A0A5F4BUH3 Uncharacterized protein in Canis lupus

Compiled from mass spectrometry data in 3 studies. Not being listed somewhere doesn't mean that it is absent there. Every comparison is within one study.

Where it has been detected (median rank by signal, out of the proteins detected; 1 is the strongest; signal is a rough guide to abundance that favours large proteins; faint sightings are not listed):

- MDCK cells (Canis lupus familiaris with Influenza A virus) — #650 of 1300 (1 study)
- SI-6 cells (Canis lupus familiaris with Influenza A virus) — #760 of 1300 (1 study)

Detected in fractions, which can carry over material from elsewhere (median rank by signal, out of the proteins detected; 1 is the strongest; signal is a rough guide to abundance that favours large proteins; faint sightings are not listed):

- duodenum, mucus — #520 of 3300 (1 study)
- jejunum, mucus — #580 of 3500 (1 study)
- distal colon, mucus — #840 of 3600 (1 study)
- cecum, mucus — #760 of 2700 (1 study)
- proximal colon, mucus — #850 of 3200 (1 study)
- ileum, mucus — #880 of 3100 (1 study)

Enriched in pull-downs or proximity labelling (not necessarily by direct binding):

- streptavidin pull-downs of APEX2 proximity-labelled proteins from MDCK-II cells; Pals1-APEX2-EGFP with H2O2 (0 min) vs no-peroxide control: quantified only in Pals1 0 min (n=3)